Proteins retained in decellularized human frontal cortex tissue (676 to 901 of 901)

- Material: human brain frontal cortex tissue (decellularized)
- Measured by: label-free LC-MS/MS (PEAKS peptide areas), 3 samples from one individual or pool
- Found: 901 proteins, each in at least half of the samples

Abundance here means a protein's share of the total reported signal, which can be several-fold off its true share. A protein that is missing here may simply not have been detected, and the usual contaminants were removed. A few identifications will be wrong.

- NDUFB1 [90 ppm]
- MLC1 [90 ppm, detected in 2 of 3]
- CTNNA2 [90 ppm, detected in 2 of 3]
- DGLUCY [90 ppm, detected in 2 of 3]
- AP3D1 [90 ppm]
- RGS6 [89 ppm, detected in 2 of 3]
- SDHA [89 ppm]
- GUCY1B1 [89 ppm, detected in 2 of 3]
- NGEF [87 ppm, detected in 2 of 3]
- CAP1 [87 ppm, detected in 2 of 3]
- SUCLG1 [87 ppm]
- SYNE1 [87 ppm, detected in 2 of 3]
- NUDC [86 ppm, detected in 2 of 3]
- NDUFS8 [86 ppm, detected in 2 of 3]
- SEC14L2 [86 ppm, detected in 2 of 3]
- PIK3C3 [85 ppm, detected in 2 of 3]
- MARCKS [85 ppm, detected in 2 of 3]
- RPL15 [85 ppm, detected in 2 of 3]
- ITPR1 [85 ppm]
- HNRNPL [85 ppm, detected in 2 of 3]
- IARS2 [83 ppm]
- IMPDH2 [83 ppm, detected in 2 of 3]
- ITPR2 [83 ppm, detected in 2 of 3]
- ITPR3 [83 ppm, detected in 2 of 3]
- ACACA [83 ppm]
- KPNB1 [83 ppm, detected in 2 of 3]
- ANXA5 [82 ppm]
- EPRS1 [80 ppm]
- PRKACA [80 ppm, detected in 2 of 3]
- SYT7 [80 ppm]
- CLIC4 [79 ppm]
- EXOC6B [79 ppm, detected in 2 of 3]
- RRM2B [79 ppm]
- VPS26B [79 ppm, detected in 2 of 3]
- MDH1 [78 ppm, detected in 2 of 3]
- AAK1 [78 ppm, detected in 2 of 3]
- MAG [78 ppm]
- TBC1D17 [77 ppm, detected in 2 of 3]
- BSN [75 ppm]
- RASAL1 [74 ppm]
- SYNGAP1 [74 ppm, detected in 2 of 3]
- CD44 [73 ppm]
- SRCIN1 [73 ppm]
- PSMC3 [73 ppm, detected in 2 of 3]
- KIF21A [73 ppm]
- FMNL2 [73 ppm]
- CPNE4 [73 ppm, detected in 2 of 3]
- HSD17B10 [72 ppm]
- DYNC1LI2 [72 ppm]
- GPD2 [71 ppm]
- APBA1 [70 ppm, detected in 2 of 3]
- PSMD13 [70 ppm, detected in 2 of 3]
- ATP6V1G2 [69 ppm, detected in 2 of 3]
- MT-ND4 [69 ppm]
- SACM1L [69 ppm, detected in 2 of 3]
- HUWE1 [69 ppm]
- TRAP1 [69 ppm]
- PRDX6 [68 ppm, detected in 2 of 3]
- SARS1 [68 ppm]
- ARHGAP1 [68 ppm, detected in 2 of 3]
- SOD2 [67 ppm]
- PSMD11 [66 ppm, detected in 2 of 3]
- RHOG [66 ppm, detected in 2 of 3]
- ARL6IP1 [66 ppm, detected in 2 of 3]
- UQCRQ [65 ppm]
- CKAP5 [64 ppm, detected in 2 of 3]
- CSRP1 [63 ppm, detected in 2 of 3]
- DMTN [63 ppm, detected in 2 of 3]
- PDE1B [63 ppm, detected in 2 of 3]
- ARHGAP39 [63 ppm]
- RRAS [63 ppm, detected in 2 of 3]
- EPB41 [63 ppm]
- CADM3 [62 ppm]
- NDUFB10 [62 ppm, detected in 2 of 3]
- FGA [61 ppm, detected in 2 of 3]
- MAP6 [60 ppm, detected in 2 of 3]
- FH [60 ppm, detected in 2 of 3]
- TXN [60 ppm, detected in 2 of 3]
- COPS8 [58 ppm, detected in 2 of 3]
- VAPA [58 ppm, detected in 2 of 3]
- CACNA2D1 [57 ppm, detected in 2 of 3]
- APOL2 [57 ppm]
- PEBP1 [57 ppm, detected in 2 of 3]
- CAMSAP1 [57 ppm, detected in 2 of 3]
- PALM [57 ppm]
- ANXA2 [56 ppm]
- PPFIA2 [55 ppm]
- NAMPT [55 ppm, detected in 2 of 3]
- DMXL2 [55 ppm]
- CYB5R3 [54 ppm, detected in 2 of 3]
- KIAA0513 [54 ppm]
- CNTN2 [54 ppm, detected in 2 of 3]
- PADI2 [54 ppm, detected in 2 of 3]
- GLIPR2 [54 ppm, detected in 2 of 3]
- PRXL2B [53 ppm, detected in 2 of 3]
- MAP2K6 [53 ppm, detected in 2 of 3]
- CCT7 [52 ppm]
- EIF4G2 [52 ppm, detected in 2 of 3]
- MTMR2 [52 ppm, detected in 2 of 3]
- MYL9 [52 ppm]
- MYL12A [52 ppm]
- KIF1A [51 ppm]
- PRRT2 [50 ppm]
- UTRN [49 ppm, detected in 2 of 3]
- GOT1 [48 ppm]
- SLC4A4 [46 ppm]
- SRI [46 ppm, detected in 2 of 3]
- COASY [45 ppm, detected in 2 of 3]
- LIPE [45 ppm]
- GRIA3 [44 ppm]
- RPL23 [44 ppm]
- GPM6B [43 ppm, detected in 2 of 3]
- NF1 [43 ppm, detected in 2 of 3]
- ABR [43 ppm, detected in 2 of 3]
- BZW1 [43 ppm, detected in 2 of 3]
- CDC42 [43 ppm, detected in 2 of 3]
- CNOT1 [42 ppm, detected in 2 of 3]
- BSG [42 ppm, detected in 2 of 3]
- DNAJA1 [41 ppm, detected in 2 of 3]
- FIS1 [41 ppm]
- PSMD6 [40 ppm, detected in 2 of 3]
- RTRAF [40 ppm, detected in 2 of 3]
- SORT1 [40 ppm]
- COPS4 [40 ppm, detected in 2 of 3]
- MAPK1 [39 ppm]
- TLN1 [39 ppm, detected in 2 of 3]
- DDX1 [39 ppm, detected in 2 of 3]
- PRPF8 [39 ppm, detected in 2 of 3]
- GSTM2 [38 ppm]
- ARFGAP1 [38 ppm, detected in 2 of 3]
- EPS15L1 [37 ppm]
- APMAP [37 ppm, detected in 2 of 3]
- STX18 [37 ppm]
- PURA [37 ppm, detected in 2 of 3]
- CLVS2 [37 ppm, detected in 2 of 3]
- PSMD2 [37 ppm]
- VTA1 [36 ppm, detected in 2 of 3]
- CYFIP1 [36 ppm, detected in 2 of 3]
- LLGL1 [36 ppm, detected in 2 of 3]
- INF2 [36 ppm]
- AQP1 [35 ppm]
- ARHGEF7 [35 ppm, detected in 2 of 3]
- NCS1 [34 ppm, detected in 2 of 3]
- MARS1 [34 ppm]
- ACSL6 [33 ppm, detected in 2 of 3]
- ARF5 [33 ppm, detected in 2 of 3]
- IGHA1 [32 ppm, detected in 2 of 3]
- MRAS [32 ppm, detected in 2 of 3]
- NUDT4 [32 ppm, detected in 2 of 3]
- NUDT4B [32 ppm, detected in 2 of 3]
- ANXA1 [32 ppm, detected in 2 of 3]
- PPP2CB [32 ppm]
- CDH13 [32 ppm, detected in 2 of 3]
- IDH3G [31 ppm, detected in 2 of 3]
- RDX [31 ppm, detected in 2 of 3]
- EZR [31 ppm, detected in 2 of 3]
- GSTM3 [31 ppm, detected in 2 of 3]
- GRIA1 [30 ppm, detected in 2 of 3]
- PA2G4 [30 ppm, detected in 2 of 3]
- PPP2CA [29 ppm]
- ALDH18A1 [29 ppm, detected in 2 of 3]
- SLC2A1 [29 ppm]
- PCYT2 [29 ppm, detected in 2 of 3]
- SLC4A10 [28 ppm]
- DYNC1I1 [28 ppm, detected in 2 of 3]
- PBXIP1 [28 ppm, detected in 2 of 3]
- UBXN1 [28 ppm, detected in 2 of 3]
- SEPTIN2 [27 ppm, detected in 2 of 3]
- STX7 [25 ppm]
- C1QC [25 ppm, detected in 2 of 3]
- CAPS [24 ppm, detected in 2 of 3]
- A2M [23 ppm, detected in 2 of 3]
- VAT1 [23 ppm]
- GET3 [22 ppm]
- CYC1 [22 ppm]
- ACSF3 [22 ppm]
- FTH1 [22 ppm, detected in 2 of 3]
- RPL10A [21 ppm, detected in 2 of 3]
- SF3B1 [21 ppm, detected in 2 of 3]
- TRIM28 [21 ppm, detected in 2 of 3]
- RHEB [20 ppm, detected in 2 of 3]
- UBR4 [20 ppm, detected in 2 of 3]
- GSK3A [19 ppm, detected in 2 of 3]
- ACSL3 [19 ppm, detected in 2 of 3]
- ADSS2 [19 ppm, detected in 2 of 3]
- CDC42EP1 [19 ppm, detected in 2 of 3]
- ALCAM [19 ppm, detected in 2 of 3]
- GAD2 [18 ppm, detected in 2 of 3]
- RPL8 [18 ppm, detected in 2 of 3]
- PCSK1N [18 ppm]
- RACK1 [18 ppm, detected in 2 of 3]
- S100A13 [18 ppm, detected in 2 of 3]
- CDC37 [18 ppm, detected in 2 of 3]
- SH3GLB1 [17 ppm, detected in 2 of 3]
- ILF2 [17 ppm, detected in 2 of 3]
- EEF1G [17 ppm, detected in 2 of 3]
- CUL3 [17 ppm, detected in 2 of 3]
- RPN1 [17 ppm, detected in 2 of 3]
- ATL3 [17 ppm, detected in 2 of 3]
- SLC4A7 [17 ppm, detected in 2 of 3]
- TNPO2 [16 ppm, detected in 2 of 3]
- AGAP1 [16 ppm, detected in 2 of 3]
- PSMD12 [15 ppm, detected in 2 of 3]
- PAK1 [14 ppm, detected in 2 of 3]
- DLGAP3 [14 ppm]
- RALA [14 ppm]
- EEF1E1 [14 ppm, detected in 2 of 3]
- MYH14 [14 ppm, detected in 2 of 3]
- RPS7 [14 ppm, detected in 2 of 3]
- NCKIPSD [14 ppm, detected in 2 of 3]
- SNX1 [13 ppm, detected in 2 of 3]
- MAPK8IP3 [12 ppm, detected in 2 of 3]
- CRYL1 [12 ppm, detected in 2 of 3]
- RHOA [11 ppm, detected in 2 of 3]
- ACTR3 [11 ppm, detected in 2 of 3]
- TBC1D9B [11 ppm, detected in 2 of 3]
- DCLK2 [11 ppm, detected in 2 of 3]
- IDH3B [10 ppm, detected in 2 of 3]
- ARMC10 [9.9 ppm, detected in 2 of 3]
- ENDOD1 [9.3 ppm, detected in 2 of 3]
- CAD [8.8 ppm, detected in 2 of 3]
- GCLC [7.9 ppm, detected in 2 of 3]
- UFL1 [7.4 ppm, detected in 2 of 3]
- RPL35A [7.2 ppm, detected in 2 of 3]
- IGKC [5.9 ppm, detected in 2 of 3]
- DBNL [5.3 ppm, detected in 2 of 3]